# Macaca fascicularis TMX3 (Thioredoxin related transmembrane protein 3) [A0A2K5WA29]

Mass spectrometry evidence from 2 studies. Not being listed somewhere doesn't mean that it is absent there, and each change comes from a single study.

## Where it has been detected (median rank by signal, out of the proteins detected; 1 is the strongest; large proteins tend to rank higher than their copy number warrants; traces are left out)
- cerebral cortex  #1700 of 5300 (1 study)
- spinal cord  #3300 of 5200 (1 study)

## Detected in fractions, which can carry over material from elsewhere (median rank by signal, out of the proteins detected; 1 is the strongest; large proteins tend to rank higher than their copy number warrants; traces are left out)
- cerebral cortex, synaptosomes  #1400 of 7900 (1 study)